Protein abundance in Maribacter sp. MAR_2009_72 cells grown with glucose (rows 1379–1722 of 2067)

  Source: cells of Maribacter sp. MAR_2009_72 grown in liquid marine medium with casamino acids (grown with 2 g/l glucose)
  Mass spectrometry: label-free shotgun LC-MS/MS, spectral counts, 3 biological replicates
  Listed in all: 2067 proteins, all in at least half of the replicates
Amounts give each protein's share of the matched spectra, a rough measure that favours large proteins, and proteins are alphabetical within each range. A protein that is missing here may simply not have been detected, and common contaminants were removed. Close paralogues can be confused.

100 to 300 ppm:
Id	Description
WP_081819435.1	carboxymuconolactone decarboxylase family protein
WP_089258623.1	HD domain-containing protein
WP_089259390.1	alpha/beta fold hydrolase
WP_089259460.1	50S ribosomal protein L30
WP_089259592.1	ABC transporter ATP-binding protein
WP_089259711.1	Dabb family protein
WP_089259911.1	SusD/RagB family nutrient-binding outer membranelipoprotein
WP_089259916.1	glucose 1-dehydrogenase
WP_089260003.1	DUF4442 domain-containing protein
WP_089260142.1	heme-binding domain-containing protein
WP_089260186.1	HAD family phosphatase
WP_089260254.1	GNAT family N-acetyltransferase
WP_089260432.1	acyl-CoA thioesterase
WP_089260664.1	preprotein translocase subunit SecG
WP_089260673.1	GAF domain-containing protein
WP_089260677.1	penicillin-binding protein 2
WP_089260870.1	FtsX-like permease family protein
WP_089260986.1	SulP family inorganic anion transporter
WP_089260998.1	3-hydroxyanthranilate 3,4-dioxygenase
WP_089261018.1	tetratricopeptide repeat protein
WP_089261035.1	ribonuclease III
WP_089261130.1	helix-turn-helix transcriptional regulator
WP_089261476.1	thioredoxin-dependent thiol peroxidase
WP_089261633.1	hotdog fold thioesterase
WP_089261723.1	16S rRNA (uracil(1498)-N(3))-methyltransferase
WP_089261846.1	DUF1080 domain-containing protein
WP_089262245.1	Na(+)-translocating NADH-quinone reductase subunit F
WP_089262364.1	response regulator transcription factor
WP_089262398.1	prephenate dehydrogenase
WP_089262675.1	TPM domain-containing protein
WP_089262683.1	M23 family metallopeptidase
WP_089262763.1	SPFH domain-containing protein
WP_089262807.1	fumarylacetoacetate hydrolase family protein
WP_089263038.1	ribosome silencing factor
WP_089263068.1	sigma-70 family RNA polymerase sigma factor
WP_143815161.1	hypothetical protein
WP_144800225.1	T9SS type B sorting domain-containing protein
WP_144800261.1	OmpA family protein
WP_144800315.1	succinylglutamate desuccinylase/aspartoacylase family protein
WP_144800317.1	glycoside hydrolase family 43 protein
WP_144800354.1	threonine ammonia-lyase
WP_144800371.1	DNA polymerase III subunit delta
WP_144800396.1	aminotransferase class IV
WP_144800405.1	deoxyribodipyrimidine photo-lyase
WP_144800414.1	HAD-IIIA family hydrolase
WP_144800415.1	Rossmann-like and DUF2520 domain-containing protein
WP_144800442.1	large-conductance mechanosensitive channel protein MscL
WP_144800472.1	hypothetical protein
WP_144800484.1	magnesium/cobalt transporter CorA
WP_144800488.1	DUF2461 domain-containing protein
WP_144800581.1	ribonuclease HIII
WP_144800587.1	DUF1080 domain-containing protein
WP_144800607.1	nucleoside phosphorylase
WP_144800609.1	ABC transporter substrate-binding protein
WP_144800636.1	DUF4252 domain-containing protein
WP_144800648.1	hypothetical protein
WP_144800658.1	tRNA (adenosine(37)-N6)-dimethylallyltransferaseMiaA
WP_144800660.1	HAMP domain-containing histidine kinase
WP_144800661.1	dephospho-CoA kinase
WP_144800665.1	bifunctional phosphopantothenoylcysteine decarboxylase/phosphopantothenate--cysteine ligase CoaBC
WP_144800667.1	metallophosphoesterase
WP_144800681.1	GNAT family N-acetyltransferase
WP_144800686.1	tRNA (guanosine(37)-N1)-methyltransferase TrmD
WP_144800772.1	PD40 domain-containing protein
WP_144800780.1	DUF547 domain-containing protein
WP_144800833.1	D-alanyl-D-alanine carboxypeptidase
WP_144800854.1	dipeptide epimerase
WP_144800913.1	c-type cytochrome
WP_144800963.1	SDR family oxidoreductase
WP_144800977.1	universal stress protein
WP_144801044.1	hypothetical protein
WP_144801080.1	DUF4266 domain-containing protein
WP_144801082.1	FAD:protein FMN transferase
WP_144801094.1	phosphate acetyltransferase
WP_144801104.1	TolC family protein
WP_144801106.1	efflux RND transporter permease subunit
WP_144801291.1	C40 family peptidase
WP_144801322.1	AAA family ATPase
WP_144801326.1	RsmD family RNA methyltransferase
WP_144801344.1	tRNA-(ms[2]io[6]A)-hydroxylase
WP_144801510.1	alpha-ketoglutarate-dependent dioxygenase AlkB
WP_144801536.1	sodium:calcium exchanger
WP_144801566.1	potassium channel protein
WP_144801677.1	tetraacyldisaccharide 4'-kinase
WP_144801769.1	NADH:ubiquinone reductase (Na(+)-transporting) subunit B
WP_144801808.1	type I pullulanase
WP_144801817.1	c-type cytochrome
WP_144801848.1	phospho-N-acetylmuramoyl-pentapeptide- transferase
WP_144801882.1	hypothetical protein
WP_144802058.1	efflux RND transporter permease subunit
WP_144802167.1	hypothetical protein
WP_144802197.1	homogentisate 1,2-dioxygenase
WP_144802225.1	response regulator
WP_144802339.1	family 43 glycosylhydrolase
WP_144802415.1	hypothetical protein
WP_144802451.1	LPS export ABC transporter periplasmic protein LptC
WP_144802469.1	NAD(P)/FAD-dependent oxidoreductase
WP_144802475.1	family 78 glycoside hydrolase catalytic domain
WP_144802569.1	DUF2200 domain-containing protein
WP_144802596.1	helix-turn-helix transcriptional regulator
WP_144802626.1	M23 family metallopeptidase
WP_144802682.1	acetylglutamate kinase
WP_144802777.1	D-TA family PLP-dependent enzyme
WP_144802874.1	glycerate kinase
WP_144803040.1	F0F1 ATP synthase subunit epsilon
WP_144803083.1	amidohydrolase
WP_144803240.1	VWA domain-containing protein
WP_144803308.1	3-oxoacid CoA-transferase subunit B
WP_144803374.1	hypothetical protein
WP_144803390.1	four helix bundle protein
WP_144803524.1	type IV pili methyl-accepting chemotaxis transducer N-terminal domain-containing protein
WP_144803545.1	HAMP domain-containing histidine kinase
WP_144803560.1	hypothetical protein
WP_144803565.1	DUF2357 domain-containing protein
WP_144803601.1	FtsX-like permease family protein
WP_144803711.1	CDP-glycerol glycerophosphotransferase family protein
WP_144803923.1	DUF1460 domain-containing protein
WP_144804013.1	RNA polymerase sigma factor
WP_144804017.1	VCBS repeat-containing protein
WP_144804129.1	single-stranded DNA-binding protein
WP_144804237.1	VOC family protein
WP_144804285.1	sugar isomerase
WP_144804307.1	glycoside hydrolase family 88 protein
WP_144804321.1	glycoside hydrolase family 88 protein
WP_144804325.1	alpha-L-rhamnosidase
WP_144804405.1	DUF4230 domain-containing protein
WP_144804467.1	3-deoxy-D-manno-octulosonic acid transferase
WP_144804481.1	TatD family hydrolase
WP_144804564.1	efflux RND transporter periplasmic adaptor subunit
WP_144804571.1	thioredoxin domain-containing protein
WP_144804630.1	PAS domain-containing protein
WP_144804663.1	type IX secretion system membrane protein PorP/SprF
WP_144804670.1	hypothetical protein
WP_144804736.1	hypothetical protein
WP_144804975.1	metallophosphoesterase family protein
WP_144804977.1	tRNA pseudouridine(38-40) synthase TruA
WP_144805018.1	glycoside hydrolase family 88 protein
WP_144805060.1	Gfo/Idh/MocA family oxidoreductase
WP_144805098.1	DJ-1/PfpI family protein
WP_144805124.1	ABC transporter permease
WP_144805156.1	hydroxymethylglutaryl-CoA lyase
WP_144805179.1	Hsp20/alpha crystallin family protein
WP_144805193.1	plasmid pRiA4b ORF-3 family protein
WP_144805201.1	zinc-binding alcohol dehydrogenase
WP_144805243.1	methylmalonyl Co-A mutase-associated GTPase MeaB
WP_144805290.1	DUF4105 domain-containing protein
WP_144805341.1	FAD-dependent oxidoreductase
WP_144805394.1	HAD family phosphatase
WP_144805408.1	hypothetical protein
WP_144805430.1	shikimate dehydrogenase
WP_144805486.1	6,7-dimethyl-8-ribityllumazine synthase
WP_144805531.1	CatB-related O-acetyltransferase
WP_144805572.1	DUF3124 domain-containing protein
WP_144805576.1	esterase
WP_144805600.1	Nif3-like dinuclear metal center hexameric protein
WP_144805620.1	glycosyltransferase family 39 protein
WP_144805660.1	type I asparaginase
WP_144805662.1	DNA mismatch repair protein MutS
WP_144805683.1	FAD:protein FMN transferase
WP_179213178.1	TIGR04282 family arsenosugar biosynthesis glycosyltransferase
WP_186435517.1	ThuA domain-containing protein
WP_186435526.1	WG repeat-containing protein
WP_186435556.1	DsrE family protein
WP_186435562.1	beta-propeller fold lactonase family protein
WP_186435578.1	GntR family transcriptional regulator
WP_186435605.1	AAA family ATPase
WP_186435608.1	hypothetical protein

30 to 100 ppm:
Gene or accession	Protein
WP_068484277.1	preprotein translocase subunit SecE
WP_089258381.1	arsenosugar biosynthesis radical SAM protein ArsS
WP_089258546.1	SufE family protein
WP_089258673.1	guanylate kinase
WP_089258780.1	hypothetical protein
WP_089258848.1	phosphatase PAP2 family protein
WP_089259298.1	lipocalin family protein
WP_089259326.1	ribosome assembly cofactor RimP
WP_089259409.1	5-(carboxyamino)imidazole ribonucleotide mutase
WP_089259491.1	hypothetical protein
WP_089259493.1	7-carboxy-7-deazaguanine synthase QueE
WP_089259896.1	gluconate 2-dehydrogenase subunit 3 family protein
WP_089260103.1	glycosyltransferase
WP_089260216.1	protein-L-isoaspartate(D-aspartate) O-methyltransferase
WP_089260240.1	3-isopropylmalate dehydrogenase
WP_089260420.1	DEAD/DEAH box helicase
WP_089260423.1	RNA polymerase sigma factor RpoD/SigA
WP_089260433.1	glyoxalase
WP_089260706.1	glycosyltransferase family 2 protein
WP_089260777.1	GNAT family N-acetyltransferase
WP_089260844.1	tRNA (guanosine(46)-N7)-methyltransferase TrmB
WP_089260918.1	cupin-like domain-containing protein
WP_089261025.1	hypothetical protein
WP_089261069.1	VOC family protein
WP_089261102.1	thymidine kinase
WP_089261193.1	30S ribosome-binding factor RbfA
WP_089261276.1	RpiB/LacA/LacB family sugar-phosphate isomerase
WP_089261705.1	ABC transporter ATPase
WP_089261842.1	transcriptional repressor
WP_089261892.1	hypothetical protein
WP_089261956.1	replicative DNA helicase
WP_089262008.1	response regulator
WP_089262050.1	carboxymuconolactone decarboxylase family protein
WP_089262428.1	Rrf2 family transcriptional regulator
WP_089262471.1	bifunctional nuclease family protein
WP_089262738.1	Lrp/AsnC family transcriptional regulator
WP_089262795.1	CoA-binding protein
WP_089263029.1	response regulator
WP_144800198.1	(Fe-S)-binding protein
WP_144800234.1	histidinol phosphatase
WP_144800237.1	3'-5' exonuclease
WP_144800245.1	o-succinylbenzoate synthase
WP_144800260.1	aminotransferase class I/II-fold pyridoxal phosphate-dependent enzyme
WP_144800268.1	glycosyltransferase family 4 protein
WP_144800275.1	hydrolase
WP_144800294.1	CHAT domain-containing protein
WP_144800310.1	hypothetical protein
WP_144800339.1	YifB family Mg chelatase-like AAA ATPase
WP_144800372.1	DoxX family protein
WP_144800399.1	DUF493 family protein
WP_144800401.1	pirin family protein
WP_144800419.1	tetratricopeptide repeat protein
WP_144800440.1	J domain-containing protein
WP_144800464.1	DUF1572 family protein
WP_144800469.1	hypothetical protein
WP_144800487.1	serine acetyltransferase
WP_144800501.1	serine hydrolase
WP_144800502.1	pirin family protein
WP_144800523.1	hypothetical protein
WP_144800530.1	DUF2490 domain-containing protein
WP_144800534.1	Gfo/Idh/MocA family oxidoreductase
WP_144800536.1	catalase
WP_144800555.1	iron-containing alcohol dehydrogenase
WP_144800556.1	NAD(P)H-dependent oxidoreductase
WP_144800590.1	DUF4251 domain-containing protein
WP_144800624.1	acyl carrier protein phosphodiesterase
WP_144800652.1	bacillithiol system redox-active protein YtxJ
WP_144800682.1	diaminopimelate epimerase
WP_144800683.1	trypsin-like peptidase domain-containing protein
WP_144800685.1	GNAT family N-acetyltransferase
WP_144800703.1	non-canonical purine NTP diphosphatase
WP_144800760.1	amidohydrolase family protein
WP_144800785.1	response regulator transcription factor
WP_144800789.1	2TM domain-containing protein
WP_144800817.1	M28 family peptidase
WP_144800828.1	FMN-binding negative transcriptional regulator
WP_144800852.1	DUF2807 domain-containing protein
WP_144800866.1	arylsulfatase
WP_144800943.1	tryptophan-rich sensory protein
WP_144800947.1	DUF58 domain-containing protein
WP_144800981.1	universal stress protein
WP_144801012.1	SDR family oxidoreductase
WP_144801318.1	HAD family hydrolase
WP_144801392.1	site-specific tyrosine recombinase XerD
WP_144801417.1	DUF58 domain-containing protein
WP_144801447.1	OsmC family protein
WP_144801453.1	pyridoxamine 5'-phosphate oxidase family protein
WP_144801465.1	30S ribosomal protein S12 methylthiotransferase RimO
WP_144801520.1	carbohydrate binding family 9 domain-containing protein
WP_144801642.1	response regulator transcription factor
WP_144801671.1	type I glyceraldehyde-3-phosphate dehydrogenase
WP_144801800.1	RNA methyltransferase
WP_144801835.1	GatB/YqeY domain-containing protein
WP_144801921.1	hypothetical protein
WP_144801924.1	hypothetical protein
WP_144801986.1	GLPGLI family protein
WP_144802015.1	ergothioneine biosynthesis protein EgtB
WP_144802088.1	hypothetical protein
WP_144802200.1	4-hydroxyphenylpyruvate dioxygenase
WP_144802227.1	BLUF domain-containing protein
WP_144802271.1	hypothetical protein
WP_144802370.1	hypothetical protein
WP_144802480.1	glycosyltransferase family 2 protein
WP_144802536.1	GNAT family N-acetyltransferase
WP_144802710.1	NAD(P)/FAD-dependent oxidoreductase
WP_144802835.1	sigma-54-dependent Fis family transcriptional regulator
WP_144803089.1	response regulator
WP_144803092.1	response regulator
WP_144803144.1	hypothetical protein
WP_144803150.1	thioesterase family protein
WP_144803236.1	VWA domain-containing protein
WP_144803358.1	alpha/beta hydrolase
WP_144803387.1	single-stranded-DNA-specific exonuclease RecJ
WP_144803488.1	NAD-dependent succinate-semialdehyde dehydrogenase
WP_144803491.1	hypothetical protein
WP_144803536.1	aminoglycoside phosphotransferase family protein
WP_144803676.1	dihydroneopterin aldolase
WP_144803680.1	DNA polymerase III subunit delta'
WP_144803718.1	glycosyltransferase family 2 protein
WP_144803724.1	exopolysaccharide biosynthesis polyprenyl glycosylphosphotransferase
WP_144803736.1	TetR/AcrR family transcriptional regulator
WP_144803756.1	hypothetical protein
WP_144803762.1	ABC transporter ATP-binding protein
WP_144803867.1	DUF3124 domain-containing protein
WP_144803911.1	methylated-DNA--[protein]-cysteine S-methyltransferase
WP_144803915.1	DEAD/DEAH box helicase family protein
WP_144803980.1	nicotinate-nucleotide adenylyltransferase
WP_144804024.1	GntR family transcriptional regulator
WP_144804032.1	metal-dependent transcriptional regulator
WP_144804080.1	hypothetical protein
WP_144804086.1	MFS transporter
WP_144804090.1	hypothetical protein
WP_144804141.1	hypothetical protein
WP_144804145.1	hypothetical protein
WP_144804293.1	beta-galactosidase
WP_144804299.1	hypothetical protein
WP_144804329.1	DUF808 domain-containing protein
WP_144804399.1	radical SAM family heme chaperone HemW
WP_144804415.1	DNA mismatch repair protein MutS
WP_144804445.1	TonB-dependent receptor
WP_144804457.1	DeoR/GlpR transcriptional regulator
WP_144804511.1	copper homeostasis protein CutC
WP_144804541.1	sucrose phosphorylase
WP_144804703.1	amidinotransferase
WP_144804763.1	WecB/TagA/CpsF family glycosyltransferase
WP_144804773.1	hypothetical protein
WP_144804907.1	pyridoxal-phosphate dependent enzyme
WP_144804929.1	PAS domain S-box protein
WP_144804931.1	response regulator
WP_144804952.1	prolipoprotein diacylglyceryl transferase
WP_144804996.1	tagaturonate reductase
WP_144805024.1	cupin domain-containing protein
WP_144805101.1	DUF1684 domain-containing protein
WP_144805140.1	GNAT family N-acetyltransferase
WP_144805195.1	COX15/CtaA family protein
WP_144805271.1	ABC transporter ATP-binding protein
WP_144805283.1	cob(I)yrinic acid a,c-diamide adenosyltransferase
WP_144805358.1	response regulator
WP_144805374.1	phosphoribosyltransferase
WP_144805376.1	RNA-binding S4 domain-containing protein
WP_144805418.1	hypothetical protein
WP_144805438.1	aspartate aminotransferase family protein
WP_144805492.1	rhomboid family intramembrane serine protease
WP_144805510.1	anhydro-N-acetylmuramic acid kinase
WP_144805521.1	T9SS type B sorting domain-containing protein
WP_144805532.1	L-serine ammonia-lyase
WP_144805560.1	TlpA family protein disulfide reductase
WP_144805584.1	alpha-L-fucosidase
WP_144805593.1	iron-containing alcohol dehydrogenase
WP_144805627.1	hypothetical protein
WP_144805641.1	hypothetical protein
WP_144805665.1	aryl-sulfate sulfotransferase
WP_144805695.1	ThuA domain-containing protein
WP_144805699.1	TonB-dependent receptor
WP_179213234.1	dihydrofolate reductase
WP_186435547.1	helix-turn-helix transcriptional regulator
WP_186435586.1	hypothetical protein